== Mus musculus Slc39a8 (Metal cation symporter ZIP8) ==

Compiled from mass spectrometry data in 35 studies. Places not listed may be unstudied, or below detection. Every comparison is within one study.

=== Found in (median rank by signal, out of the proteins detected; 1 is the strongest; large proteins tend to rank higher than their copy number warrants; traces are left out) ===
• femur	no. 56 of 6200 (1 study)
• cerebral microvessels	no. 52 of 2300 (1 study)
• leukemia stem cells	no. 840 of 6100 (2 studies, 88 to 1600)
• bone marrow-derived macrophages	no. 1200 of 6300 (4 studies, 230 to 3000)
• IMG microglial cells	no. 1800 of 7800 (2 studies, 1500 to 2000)
• brain endothelial cells	no. 1600 of 3100 (1 study)
• Th17 cells	no. 3300 of 6000 (1 study)
• cytotoxic T cells	no. 3600 of 6800 (2 studies, 2700 to 4400)
• lung	no. 3800 of 7100 (6 studies, 2300 to 4000)
• nucleus pulposus	no. 2900 of 4300 (1 study)
• liver sinusoidal endothelial cells	no. 3700 of 6500 (1 study)
• kidney	no. 5400 of 8300 (2 studies, 3400 to 7300)
• visceral adipose tissue	no. 5800 of 8700 (1 study)

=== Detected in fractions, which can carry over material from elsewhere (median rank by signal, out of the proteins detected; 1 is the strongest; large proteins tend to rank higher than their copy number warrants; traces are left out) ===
• T-cell blasts, exosomes	no. 49 of 3100 (1 study)
• brain endothelial cells, extracellular vesicles	no. 190 of 4900 (1 study)
• T-cell blasts, T-cell immunological synaptosomes	no. 280 of 3300 (1 study)
• brain microvessels, microvascular fragments	no. 1800 of 9100 (1 study)

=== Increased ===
• FOXK1 overexpression vs empty vector, both activated with CD3/CD28 for 48 h — primary CD4+ T cells from mice transduced with a Foxk1 vector vs primary CD4+ T cells from mice transduced with an empty vector — 1.8x (n=4)
• 6-AN/Cys@ZIF-8 (24 h) vs untreated — mouse Hepa1-6 hepatoma cells — 1.7x (n=4)
• AML1-ETO-driven vs MLL-AF9-driven leukemia — leukemia stem cell-enriched GFP+Kit+ bone marrow cells from mice transplanted with LSK cells transduced with an oncogene — 1.9x (n=4)
• 10% vs 1% fetal calf serum (48 h) — mouse NIH 3T3 fibroblasts — 5.6x (n=3)
• 24 h 2D culture of primary hepatocytes vs whole liver — primary hepatocytes isolated from liver of adult male C57BL/6NTac mice and 2D-cultured vs liver of adult male C57BL/6NTac mice — quantified only in Cultured 24 h (n=8)

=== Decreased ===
• activated vs naive — primary B cells from mouse lymph nodes — quantified only in Naive (n=3)
• LPS and IL-4 (24 h) vs naive — CD19+ B cells sorted from lymph nodes of adult C57BL/6 mice — 3.3x (n=3)

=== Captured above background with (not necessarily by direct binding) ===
• LysoTag lysosome IP vs mock IP, wild-type VPS35 — anti-HA pull-downs from immortalized mouse embryonic fibroblasts — 37x (n=6)
• LysoTag lysosome IP vs mock IP, VPS35 D620N — anti-HA pull-downs from immortalized mouse embryonic fibroblasts — 24x (n=6)
• LysoTag lysosome IP vs mock IP — anti-HA pull-downs from homozygous VPS35 D620N knock-in mouse embryonic fibroblasts — 23x (n=6)

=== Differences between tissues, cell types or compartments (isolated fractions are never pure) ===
• brain capillary fraction vs whole brain lysate — Mus musculus — quantified only in brain capillaries (n=4)
• TIS vs parental cell lysate — Mus musculus T-cell blasts — 120x higher (n=3)
• exosomes vs parental cell lysate — Mus musculus T-cell blasts — 51x higher (n=3)